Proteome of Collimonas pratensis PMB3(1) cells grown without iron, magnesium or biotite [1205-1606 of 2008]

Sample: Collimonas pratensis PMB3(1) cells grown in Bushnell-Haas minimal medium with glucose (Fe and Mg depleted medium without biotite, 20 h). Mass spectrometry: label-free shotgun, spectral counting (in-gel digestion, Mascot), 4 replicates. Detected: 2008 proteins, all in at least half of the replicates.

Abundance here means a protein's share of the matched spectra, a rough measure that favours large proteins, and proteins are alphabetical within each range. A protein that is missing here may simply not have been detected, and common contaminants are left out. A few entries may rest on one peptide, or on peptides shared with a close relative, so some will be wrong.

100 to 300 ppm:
- COLLI_v1_100034, Outer membrane efflux family protein
- COLLI_v1_100037, Copper-exporting P-type ATPase
- COLLI_v1_10073, biotin carboxyl carrier protein
- COLLI_v1_10081, TonB C terminal family protein
- COLLI_v1_10089, Protein PilH
- COLLI_v1_10092, Signal transduction histidine kinase CheA
- COLLI_v1_10150, Undecaprenyl-diphosphatase 2
- COLLI_v1_120004, 50S ribosomal subunit protein L32
- COLLI_v1_140018, conserved protein of unknown function
- COLLI_v1_140047, Putative membrane protein
- COLLI_v1_140054, UTP--glucose-1-phosphate uridylyltransferase
- COLLI_v1_170299, phosphoglucosamine mutase
- COLLI_v1_180043, Non-specific serine/threonine protein kinase
- COLLI_v1_180045, truncated RNase PH
- COLLI_v1_180153, NADPH-dependent FMN reductase family protein
- COLLI_v1_190122, GTP cyclohydrolase 2
- COLLI_v1_200008, NTP_transf_9 domain-containing protein
- COLLI_v1_200077, DNA binding, excisionase family domain protein
- COLLI_v1_200096, conserved protein of unknown function
- COLLI_v1_200098, Secretory lipase family protein
- COLLI_v1_200115, Dyp-type peroxidase family protein
- COLLI_v1_200129, Inositol transport system sugar-binding protein
- COLLI_v1_20013, Citrate-proton symporter
- COLLI_v1_200160, RNA polymerase, sigma S (sigma 38) factor
- COLLI_v1_200226, Glutathione S-transferase, unnamed subgroup 2
- COLLI_v1_200249, DNA polymerase III, delta\' subunit
- COLLI_v1_200250, Thymidylate kinase
- COLLI_v1_200283, Phosphoserine phosphatase
- COLLI_v1_200321, GntR family transcriptional regulator
- COLLI_v1_20089, Glycosyltransferase 9 family protein
- COLLI_v1_20183, Prolyl oligopeptidase family protein
- COLLI_v1_20273, Purine nucleoside permease
- COLLI_v1_210026, 3\',5\'-nucleoside bisphosphate phosphatase
- COLLI_v1_210032, TonB-dependent siderophore receptor family protein
- COLLI_v1_210077, Hydroxymethylglutaryl-CoA synthase
- COLLI_v1_210086, NADH-quinone oxidoreductase subunit L
- COLLI_v1_240025, Bacterial regulatory helix-turn-helix, lysR family protein
- COLLI_v1_240044, Transcriptional regulator, MerR family
- COLLI_v1_240082, DNA replication inhibitor
- COLLI_v1_260032, Cytochrome c oxidase polypeptide II
- COLLI_v1_260083, Magnesium and cobalt efflux protein CorC
- COLLI_v1_260094, Bacterial extracellular solute-binding s, 3 family protein
- COLLI_v1_260119, ABC transporter ATP-binding protein YbiT
- COLLI_v1_260270, UDP-3-O-(3-hydroxymyristoyl)glucosamine N-acyltransferase
- COLLI_v1_260283, [Protein-PII] uridylyltransferase /
- COLLI_v1_260292, DNA-binding transcriptional activator KdpE
- COLLI_v1_260300, FUSC-like inner membrane yccS family protein
- COLLI_v1_260332, ABC transporter ATP-binding protein YheS
- COLLI_v1_260342, 2-iminobutanoate/2-iminopropanoate deaminase
- COLLI_v1_270007, conserved protein of unknown function
- COLLI_v1_270032, 50S ribosomal subunit protein L33
- COLLI_v1_270077, Exodeoxyribonuclease 7 large subunit
- COLLI_v1_270083, Enoyl-CoA hydratase (isoleucine degradation)
- COLLI_v1_290019, conserved exported protein of unknown function
- COLLI_v1_370044, Aminotransferase
- COLLI_v1_380008, 5-carboxymethylaminomethyluridine-tRNA synthase subunit MnmG
- COLLI_v1_380032, Gluconate utilization system Gnt-I transcriptional repressor
- COLLI_v1_380074, putative nuclease YhcG
- COLLI_v1_400014, Filamentation induced by cAMP protein
- COLLI_v1_400043, D-sedoheptulose 7-phosphate isomerase
- COLLI_v1_460092, Mce related family protein
- COLLI_v1_460133, K(+):H(+) symporter Kup
- COLLI_v1_460138, Ubiquinone biosynthesis accessory factor UbiK
- COLLI_v1_460143, nitrogen regulator GlnK
- COLLI_v1_460165, Xanthine dehydrogenase, molybdenum binding subunit
- COLLI_v1_460249, Nucleoid occlusion factor SlmA
- COLLI_v1_460275, Type II secretion system protein F
- COLLI_v1_490044, Diaminopimelate decarboxylase
- COLLI_v1_490182, Histidine kinase
- COLLI_v1_490219, Cupin domain protein
- COLLI_v1_500036, Phosphonoacetate hydrolase
- COLLI_v1_500041, Tim44-like domain protein
- COLLI_v1_500064, ClpXP protease specificity-enhancing factor
- COLLI_v1_510022, cyclic pyranopterin monophosphate synthase
- COLLI_v1_520012, Short chain dehydrogenase family protein
- COLLI_v1_550008, dephospho-CoA kinase
- COLLI_v1_550020, ABC transporter family protein
- COLLI_v1_550037, DNA-binding transcriptional repressor MraZ
- COLLI_v1_560095, glycine betaine ABC transporter periplasmic binding protein OsmF
- COLLI_v1_620031, Segregation and condensation protein B
- COLLI_v1_630022, conserved exported protein of unknown function
- COLLI_v1_630047, putative 3-oxo-tetronate 4-phosphate decarboxylase YgbL
- COLLI_v1_640017, Lipopolysaccharide export system permease protein LptF
- COLLI_v1_640019, Exodeoxyribonuclease III
- COLLI_v1_640062, N(6)-L-threonylcarbamoyladenine synthase, TsaE subunit
- COLLI_v1_640064, Protein DedA
- COLLI_v1_670026, Orotidine 5\'-phosphate decarboxylase
- COLLI_v1_670031, tRNA m(7)G46 methyltransferase
- COLLI_v1_680090, glyoxalase I

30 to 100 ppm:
- COLLI_v1_100046, Carboxylesterase 2
- COLLI_v1_10005, conserved exported protein of unknown function
- COLLI_v1_10011, Phosphomethylpyrimidine kinase
- COLLI_v1_10047, Type IV pilus retractation ATPase PilT
- COLLI_v1_10050, PLP homeostasis protein
- COLLI_v1_10055, ATP-dependent DNA helicase RecG
- COLLI_v1_10071, methyltransferase for 50S ribosomal subunit protein L11
- COLLI_v1_10096, Pyrimidine operon regulatory protein / Uracil phosphoribosyltransferase
- COLLI_v1_10105, membrane protein of unknown function
- COLLI_v1_10132, conserved protein of unknown function
- COLLI_v1_10148, conserved protein of unknown function
- COLLI_v1_10167, Type II secretion system (T2SS), F family protein
- COLLI_v1_10169, Flp pilus assembly protein TadD, contains TPR repeats
- COLLI_v1_10173, AAA domain family protein
- COLLI_v1_110018, branched chain amino acid/phenylalanine ABC transporter ATP binding subunit LivG
- COLLI_v1_110019, Branched-chain amino acid transport system / permease component family protein
- COLLI_v1_110038, Lysophospholipid transporter LplT / 2-acylglycerophosphoethanolamine acyltransferase
- COLLI_v1_110051, Molybdopterin molybdenumtransferase
- COLLI_v1_110056, 23S rRNA pseudouridine(955/2504/2580) synthase
- COLLI_v1_110057, putative phosphoglycolate phosphatase, clustered with ribosomal large subunit pseudouridine synthase C
- COLLI_v1_1110001, Insertion element ISR1 uncharacterized 10 kDa protein A3
- COLLI_v1_130001, Holo-[acyl-carrier-protein] synthase
- COLLI_v1_130022, Glutaredoxin-related protein
- COLLI_v1_130054, Glutathione S-transferase
- COLLI_v1_130055, conserved membrane protein of unknown function
- COLLI_v1_130067, Flavin reductase like domain protein
- COLLI_v1_140072, recombination factor
- COLLI_v1_150024, dipeptide ABC transporter periplasmic binding protein
- COLLI_v1_170049, Short chain dehydrogenase family protein
- COLLI_v1_170057, N-acetylglucosamine-6-phosphate deacetylase
- COLLI_v1_170220, Spermine/spermidine synthase family protein
- COLLI_v1_170246, Bacterial regulatory s, gntR family protein
- COLLI_v1_170250, conserved protein of unknown function
- COLLI_v1_170264, Cytochrome c family protein
- COLLI_v1_170278, Polyphosphate kinase
- COLLI_v1_170286, Patatin-like phospholipase family protein
- COLLI_v1_180031, fragment of fused UDP-4-amino-4-deoxy-L-arabinose formyltransferase/UDP-glucuronate dehydrogenase (part 1)
- COLLI_v1_180036, conserved protein of unknown function
- COLLI_v1_180044, Phosphatase 2C family protein
- COLLI_v1_180046, Uncharacterized metal-dependent hydrolase YcfH
- COLLI_v1_180051, Phytoene synthase
- COLLI_v1_180063, multifunctional acyl-CoA thioesterase I and protease I and lysophospholipase L1
- COLLI_v1_180074, alanine racemase 2
- COLLI_v1_180082, Bacterial regulatory s, tetR family protein
- COLLI_v1_180113, conserved protein of unknown function
- COLLI_v1_180127, N-formylglutamate deformylase
- COLLI_v1_180129, Site-specific recombinase family protein
- COLLI_v1_180152, OsmC-like family protein
- COLLI_v1_180154, curved DNA-binding protein
- COLLI_v1_180177, Serine acetyltransferase
- COLLI_v1_180179, UDP-2,3-diacylglucosamine diphosphatase
- COLLI_v1_180194, conserved exported protein of unknown function
- COLLI_v1_190002, putative inner membrane protein
- COLLI_v1_190016, Molybdopterin molybdenumtransferase
- COLLI_v1_190023, Putative 4-hydroxy-4-methyl-2-oxoglutarate aldolase
- COLLI_v1_190045, Oxidoreductase molybdopterin binding domain protein
- COLLI_v1_190051, Uncharacterized oxidoreductase YkvO
- COLLI_v1_190110, Gram-negative porin family protein
- COLLI_v1_190112, TonB dependent receptor family protein
- COLLI_v1_190117, conserved protein of unknown function
- COLLI_v1_190126, alpha-ketoglutarate:H(+) symporter
- COLLI_v1_190132, Heavy-metal-binding family protein
- COLLI_v1_190137, conserved protein of unknown function
- COLLI_v1_200019, putative glyoxylase CFP32
- COLLI_v1_200024, glycine cleavage system H protein
- COLLI_v1_200074, Putative tyrosine-protein kinase EpsB
- COLLI_v1_200100, Trans-aconitate 2-methyltransferase
- COLLI_v1_200104, ATP-dependent RNA helicase DbpA
- COLLI_v1_20011, Putative membrane protein
- COLLI_v1_200118, Amino acid adenylation domain protein
- COLLI_v1_200138, Periplasmic binding s and sugar binding domain of LacI family protein
- COLLI_v1_200147, ribosome rescue factor HflX
- COLLI_v1_200151, putative membrane protein
- COLLI_v1_200158, Modulator of FtsH protease YccA
- COLLI_v1_200195, N-(5\'-phosphoribosyl)anthranilate isomerase
- COLLI_v1_200196, tRNA pseudouridine(38-40) synthase
- COLLI_v1_200214, Murein DD-endopeptidase MepM/ murein hydrolase activator NlpD
- COLLI_v1_20023, Major Facilitator Superfamily protein
- COLLI_v1_200239, conserved exported protein of unknown function
- COLLI_v1_200246, dITP/XTP pyrophosphatase
- COLLI_v1_200251, endolytic murein transglycosylase
- COLLI_v1_200259, Diguanylate cyclase domain protein
- COLLI_v1_200261, branched chain amino acid/phenylalanine ABC transporter ATP binding subunit LivF
- COLLI_v1_200262, Branched-chain amino acid transport system / permease component family protein
- COLLI_v1_20027, Sulfur carrier protein FdhD
- COLLI_v1_200279, Osmolarity sensory histidine kinase EnvZ
- COLLI_v1_200289, Cystathionine beta-lyase
- COLLI_v1_200309, conserved exported protein of unknown function
- COLLI_v1_200334, Metallophos domain-containing protein
- COLLI_v1_200348, Pseudomonalisin
- COLLI_v1_20036, Phosphatidylglycerol--prolipoprotein diacylglyceryl transferase
- COLLI_v1_200362, Gamma-glutamyltranspeptidase
- COLLI_v1_200367, Glutathione S-transferase GstA
- COLLI_v1_200411, Selenide, water dikinase
- COLLI_v1_200412, Selenophosphate-dependent tRNA 2-selenouridine synthase
- COLLI_v1_20052, conserved protein of unknown function
- COLLI_v1_20070, Yqey-like family protein
- COLLI_v1_20083, Uncharacterized HTH-type transcriptional regulator YeeY
- COLLI_v1_20090, Glycosyl transferase 8 C-terminal family protein
- COLLI_v1_20091, ADP-heptose--lipooligosaccharide heptosyltransferase II
- COLLI_v1_20100, putative transcriptional regulator YebC
- COLLI_v1_20184, conserved exported protein of unknown function
- COLLI_v1_20209, Ribosomal RNA small subunit methyltransferase E
- COLLI_v1_20256, YecA family protein
- COLLI_v1_20274, Fe(2+)/alpha-ketoglutarate-dependent dioxygenase LpxO
- COLLI_v1_20285, DSBA-like thioredoxin domain protein
- COLLI_v1_210015, putative RNA-binding protein YciO
- COLLI_v1_210018, Glutathione S-transferase family protein
- COLLI_v1_210074, Short chain dehydrogenase family protein
- COLLI_v1_210078, Short chain dehydrogenase family protein
- COLLI_v1_210084, NADH-quinone oxidoreductase subunit N
- COLLI_v1_210088, NADH-ubiquinone oxidoreductase chain J
- COLLI_v1_210090, NADH:quinone oxidoreductase subunit H
- COLLI_v1_210104, Acetyltransferase family protein
- COLLI_v1_220055, 4HBT domain-containing protein
- COLLI_v1_240011, DNA-binding transcriptional dual regulator MetR
- COLLI_v1_240049, 50S ribosomal subunit protein L35
- COLLI_v1_240104, Methylenetetrahydrofolate dehydrogenase / Methenyltetrahydrofolate cyclohydrolase
- COLLI_v1_250002, Lactoylglutathione lyase
- COLLI_v1_250005, conserved protein of unknown function
- COLLI_v1_260029, hydroxyacylglutathione hydrolase GloB
- COLLI_v1_260054, Binding--dependent transport system inner membrane component family protein
- COLLI_v1_260061, thymidylate synthase
- COLLI_v1_260067, osmoregulated periplasmic glucans (OPGs) biosynthesis protein H
- COLLI_v1_260082, conserved protein of unknown function
- COLLI_v1_260256, SsrA-binding protein
- COLLI_v1_260258, Putative activity regulator of membrane protease YbbK
- COLLI_v1_260265, rRNA methylases
- COLLI_v1_260274, 1-deoxy-D-xylulose 5-phosphate reductoisomerase
- COLLI_v1_260290, conserved protein of unknown function
- COLLI_v1_260293, sensory histidine kinase KdpD
- COLLI_v1_260297, K(+) transporting P-type ATPase subunit KdpB
- COLLI_v1_260309, Fumarylacetoacetate (FAA) hydrolase family protein
- COLLI_v1_260312, xylose ABC transporter ATP binding subunit
- COLLI_v1_260320, Peptide deformylase 2
- COLLI_v1_260341, Gluconate permease
- COLLI_v1_260346, 2-dehydro-3-deoxygluconate kinase
- COLLI_v1_270010, Bacterial transferase hexapeptide family protein
- COLLI_v1_270011, 33 kDa chaperonin
- COLLI_v1_270028, 1-hydroxy-2-methyl-2-(E)-butenyl 4-diphosphate reductase
- COLLI_v1_270050, Gene 25-like lysozyme family protein
- COLLI_v1_270052, Type VI secretion protein
- COLLI_v1_270059, conserved protein of unknown function
- COLLI_v1_270072, 3-deoxy-manno-octulosonate cytidylyltransferase
- COLLI_v1_270075, Biopolymer transport protein ExbD/TolR
- COLLI_v1_270079, CoA-transferase III family protein
- COLLI_v1_270093, sn-glycerol 3-phosphate ABC transporter ATP binding subunit
- COLLI_v1_270097, conserved protein of unknown function
- COLLI_v1_280016, Cobalamin biosynthesis protein CobD
- COLLI_v1_280052, Exodeoxyribonuclease I
- COLLI_v1_280054, Transcriptional regulator YqjI
- COLLI_v1_280056, spermidine N-acetyltransferase
- COLLI_v1_280065, Pyridine nucleotide-disulfide oxidoreductase family protein
- COLLI_v1_280066, Lead, cadmium, zinc and mercury transporting ATPase
- COLLI_v1_280071, conserved exported protein of unknown function
- COLLI_v1_280081, protein of unknown function
- COLLI_v1_290001, Transcriptional regulator, contains sigma factor-related N-terminal domain
- COLLI_v1_290017, Phosphate starvation-inducible protein PsiF
- COLLI_v1_290034, YCII-related domain protein
- COLLI_v1_290062, conserved protein of unknown function
- COLLI_v1_30020, Bacterial extracellular solute-binding s, 5 Middle family protein
- COLLI_v1_310007, putative Virulence factors positive transcription regulator BvgA
- COLLI_v1_350019, Alcohol dehydrogenase [acceptor](GMC domain)
- COLLI_v1_370030, Alcohol dehydrogenase (quinone), cytochrome c subunit
- COLLI_v1_380007, 16S rRNA m(7)G527 methyltransferase
- COLLI_v1_380015, High-affinity branched-chain amino acid transport ATP-binding protein BraF
- COLLI_v1_380044, Asparaginase family protein
- COLLI_v1_380065, Protein adenylyltransferase SoFic
- COLLI_v1_390003, protein of unknown function
- COLLI_v1_400027, Sel1 repeat family protein
- COLLI_v1_400030, Aldehyde dehydrogenase
- COLLI_v1_400094, Transcriptional regulator, TetR family
- COLLI_v1_40023, Aldose 1-epimerase
- COLLI_v1_410001, glutamate--pyruvate aminotransferase AlaC
- COLLI_v1_410032, Bacterial regulatory s, luxR family protein
- COLLI_v1_410033, Response regulator
- COLLI_v1_410051, beta-ketoadipyl-CoA thiolase
- COLLI_v1_410064, periplasmic trehalase
- COLLI_v1_410091, ATP-dependent RNA helicase RhlE
- COLLI_v1_410092, Helicase conserved C-terminal domain protein
- COLLI_v1_410093, 2-keto-4-pentenoate hydratase
- COLLI_v1_410099, Transcriptional regulatory, C terminal family protein
- COLLI_v1_420029, conserved protein of unknown function
- COLLI_v1_420062, conserved exported protein of unknown function
- COLLI_v1_440005, (S)-3,5-dihydroxyphenylglycine transaminase
- COLLI_v1_440027, Prephenate dehydratase / Arogenate dehydratase
- COLLI_v1_440050, 2-keto-3-deoxy-L-fuconate dehydrogenase
- COLLI_v1_440097, NIPSNAP family protein
- COLLI_v1_460015, 2-hydroxychromene-2-carboxylate isomerase
- COLLI_v1_460041, Dioxygenases related to 2-nitropropane dioxygenase
- COLLI_v1_460042, Methyltransferase, FkbM family domain protein
- COLLI_v1_460057, maltose ABC transporter ATP binding subunit
- COLLI_v1_460126, Zn-dependent protease with chaperone function
- COLLI_v1_460129, DnaA initiator-associating factor for replication initiation
- COLLI_v1_460131, LppC lipofamily protein
- COLLI_v1_460140, Homoserine O-acetyltransferase
- COLLI_v1_460152, Phosphocarrier protein HPr
- COLLI_v1_460155, Methionine biosynthesis protein MetW
- COLLI_v1_460163, guanine deaminase/ S-adenosylhomocysteine deaminase
- COLLI_v1_460168, conserved protein of unknown function
- COLLI_v1_460183, DNA uridine endonuclease
- COLLI_v1_460201, Putative glucose-6-phosphate 1-epimerase
- COLLI_v1_460209, Aminotransferase
- COLLI_v1_460243, coproporphyrinogen III dehydrogenase
- COLLI_v1_460264, glycerol-3-phosphate dehydrogenase
- COLLI_v1_460285, Zinc uptake regulation protein ZUR
- COLLI_v1_460295, Lipid A biosynthesis lauroyl acyltransferase
- COLLI_v1_460304, fused tRNA nucleotidyltransferase/2\',3\'-cyclic phosphodiesterase/2\' nucleotidase and phosphatase
- COLLI_v1_460307, Phenylalanine-4-hydroxylase
- COLLI_v1_460312, Periplasmic binding domain protein
- COLLI_v1_470010, conserved protein of unknown function
- COLLI_v1_470022, Bacterial extracellular solute-binding family protein
- COLLI_v1_470038, putative (S)-2-haloacid dehalogenase
- COLLI_v1_470062, Glutamine amidotransferase class-I family protein
- COLLI_v1_480001, Protein translocase subunit SecE
- COLLI_v1_490024, translation initiation factor IF-1
- COLLI_v1_490047, MORN repeat family protein
- COLLI_v1_490049, conserved protein of unknown function
- COLLI_v1_490057, Type IV pilus biogenesis protein PilP
- COLLI_v1_490065, Lipopolysaccharide export system protein LptA
- COLLI_v1_490067, 3-deoxy-D-manno-octulosonate 8-phosphate phosphatase KdsC
- COLLI_v1_490083, DNA-binding transcriptional LysR family regulator
- COLLI_v1_490114, Cell division protein BolA
- COLLI_v1_490123, Phosphoribosyl-AMP cyclohydrolase
- COLLI_v1_490139, Enoyl-CoA hydratase
- COLLI_v1_490157, D-amino acid dehydrogenase 2
- COLLI_v1_490161, Enoyl-CoA hydratase/isomerase family protein
- COLLI_v1_490177, putative Cytochrome oxidase biogenesis protein Sco1/SenC/PrrC, copper metallochaperone
- COLLI_v1_490186, putative Lysophospholipase
- COLLI_v1_490192, cell division protein FtsE
- COLLI_v1_500042, Ubiquinone biosynthesis accessory factor UbiJ
- COLLI_v1_500048, conserved exported protein of unknown function
- COLLI_v1_500058, Large-conductance mechanosensitive channel
- COLLI_v1_50011, Prolyl oligopeptidase family protein
- COLLI_v1_510002, tRNA threonylcarbamoyladenosine dehydratase
- COLLI_v1_510009, N5-carboxyaminoimidazole ribonucleotide synthase
- COLLI_v1_510018, Alternative dihydrofolate reductase 3
- COLLI_v1_510030, FHA domain-containing protein
- COLLI_v1_520009, FAD-dependent oxidoreductase protein
- COLLI_v1_520016, Acyl-CoA dehydrogenase, N-terminal domain protein
- COLLI_v1_540012, Proteasome subunit
- COLLI_v1_540015, Deoxyadenosine kinase
- COLLI_v1_540029, Ferrochelatase
- COLLI_v1_540031, NAD kinase
- COLLI_v1_540033, Heat-inducible transcription repressor HrcA
- COLLI_v1_540060, Ribonucleoside-diphosphate reductase subunit beta
- COLLI_v1_540077, Glutamate 5-kinase
- COLLI_v1_540087, 2-octaprenyl-3-methyl-6-methoxy-1,4-benzoquinol hydroxylase
- COLLI_v1_540090, Z-ring positioning protein MinE
- COLLI_v1_540093, Histidine kinase
- COLLI_v1_540095, peptide chain release factor RF1
- COLLI_v1_550031, phospho-N-acetylmuramoyl-pentapeptide- transferase
- COLLI_v1_550034, peptidoglycan DD-transpeptidase FtsI
- COLLI_v1_550048, anhydro-N-acetylmuramic acid kinase
- COLLI_v1_550074, Glutamate dehydrogenase
- COLLI_v1_550075, Bacterial regulatory helix-turn-helix, lysR family protein
- COLLI_v1_550083, conserved protein of unknown function
- COLLI_v1_550088, putative oxidoreductase YoaE
- COLLI_v1_560027, conserved exported protein of unknown function
- COLLI_v1_560039, POTRA domain, ShlB-type family protein
- COLLI_v1_560040, Sulfotransferase domain protein
- COLLI_v1_560063, O-methyltransferase MdmC
- COLLI_v1_560073, Cytochrome O ubiquinol oxidase subunit IV
- COLLI_v1_560097, SPFH domain / Band 7 family protein
- COLLI_v1_560121, Dihydrofolate reductase
- COLLI_v1_560134, Dyp-type peroxidase family protein
- COLLI_v1_560135, Transcriptional regulatory protein
- COLLI_v1_570023, Putative aminotransferase MSMEG_6286/MSMEI_6121
- COLLI_v1_570038, Serine carboxypeptidase family protein
- COLLI_v1_570061, Tli4_C domain-containing protein
- COLLI_v1_610007, Resolvase
- COLLI_v1_620026, 30S ribosome binding factor
- COLLI_v1_620029, ribosome maturation factor RimP
- COLLI_v1_620033, putative Chitooligosaccharide deacetylase uricase/Chitin deacetylase 1/Peptidoglycan deacetylase
- COLLI_v1_630007, 8-oxoguanine deaminase/Amidohydrolase family
- COLLI_v1_630034, conserved protein of unknown function
- COLLI_v1_630046, putative 3-oxo-tetronate kinase YgbK
- COLLI_v1_630049, putative 2-oxo-tetronate isomerase YgbM
- COLLI_v1_640005, Thioredoxin-dependent 5\'-adenylylsulfate reductase
- COLLI_v1_640034, Rhodanese-like domain protein
- COLLI_v1_640055, Glycerol-3-phosphate acyltransferase
- COLLI_v1_640063, N-acetylmuramoyl-L-alanine amidase C
- COLLI_v1_640066, tRNA dimethylallyltransferase
- COLLI_v1_670010, Efflux transporter, outer membrane factor (OMF) lipo, NodT family protein
- COLLI_v1_670012, Export membrane family protein
- COLLI_v1_670023, Repair family protein
- COLLI_v1_670029, thiamine monophosphate kinase
- COLLI_v1_680002, conserved exported protein of unknown function
- COLLI_v1_680004, conserved protein of unknown function
- COLLI_v1_680030, conserved exported protein of unknown function
- COLLI_v1_680035, Molybdate ABC transporter, periplasmic molybdate-binding protein
- COLLI_v1_680057, Putative lipoprotein
- COLLI_v1_680079, 2-octaprenyl-6-methoxyphenol hydroxylase
- COLLI_v1_680083, N-acetylmuramate/N-acetylglucosamine kinase
- COLLI_v1_680087, 16S rRNA m(6)2A1518,m(6)2A1519 dimethyltransferase
- COLLI_v1_680102, endoribonuclease YbeY
- COLLI_v1_690014, protein of unknown function
- COLLI_v1_690022, bifunctional 3-demethylubiquinone-8 3-O-methyltransferase and 2-octaprenyl-6-hydroxyphenol methylase
- COLLI_v1_70048, Short chain dehydrogenase family protein
- COLLI_v1_70049, Thioredoxin family protein
- COLLI_v1_70053, SmpA / OmlA family protein
- COLLI_v1_70058, Ferredoxin 1
- COLLI_v1_70062, Nicotinate phosphoribosyltransferase
- COLLI_v1_720007, L-methionine/D-methionine ABC transporter ATP binding subunit
- COLLI_v1_720020, Transcriptional regulator
- COLLI_v1_740019, Sodium:dicarboxylate symporter family protein
- COLLI_v1_740021, Putative FMN-binding domain protein
- COLLI_v1_740037, Membrane-bound lytic murein transglycosylase A precursor
- COLLI_v1_90004, Bacterial regulatory s, gntR family protein
- COLLI_v1_90008, Histidine kinase-, DNA gyrase B-, and HSP90-like ATPase family protein
- COLLI_v1_90014, sulfate/thiosulfate ABC transporter ATP binding subunit
- COLLI_v1_90020, ADP-ribose pyrophosphatase
- COLLI_v1_90033, NADPH-dependent FMN reductase family protein